MGC80785 protein (aldh2.L), Xenopus laevis

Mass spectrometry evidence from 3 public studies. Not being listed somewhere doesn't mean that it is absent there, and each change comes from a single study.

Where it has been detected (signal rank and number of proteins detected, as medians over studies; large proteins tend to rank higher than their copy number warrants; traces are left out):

• animal cap blastomeres [rank 150 of 740 (1 study)]
• D11 blastomere [rank 130 of 430 (1 study)]
• oocytes [rank 470 of 5100 (1 study)]

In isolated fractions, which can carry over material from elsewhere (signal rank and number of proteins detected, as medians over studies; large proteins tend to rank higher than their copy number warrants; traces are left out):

• D11 blastomere, aspirated subcellular portion [rank 230 of 1200 (1 study)]